## PURA1 Adenylosuccinate synthetase 1, chloroplastic in Oryza sativa

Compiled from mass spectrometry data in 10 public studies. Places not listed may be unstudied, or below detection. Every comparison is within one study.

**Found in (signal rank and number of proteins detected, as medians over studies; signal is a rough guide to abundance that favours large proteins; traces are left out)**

- cultured cells: #100 of 1900 (1 study)
- seed: #300 of 6000 (1 study)
- leaf: #520 of 6200 (5 studies, 440 to 1300)
- leaf (Oryza sativa with Magnaporthe oryzae): #370 of 2300 (1 study)
- anther: #560 of 1700 (1 study)
- seedling: #1200 of 4200 (1 study)
- shoot (Oryza sativa with Rhizoctonia solani): #1200 of 4300 (1 study)
- shoot: #1400 of 4300 (1 study)

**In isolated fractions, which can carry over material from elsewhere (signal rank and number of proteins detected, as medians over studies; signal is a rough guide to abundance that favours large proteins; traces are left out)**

- mature grain, starch granules: #340 of 1200 (1 study)

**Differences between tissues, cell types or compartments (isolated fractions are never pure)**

- seed vs leaf — Oryza sativa — 1.8x higher (n=3)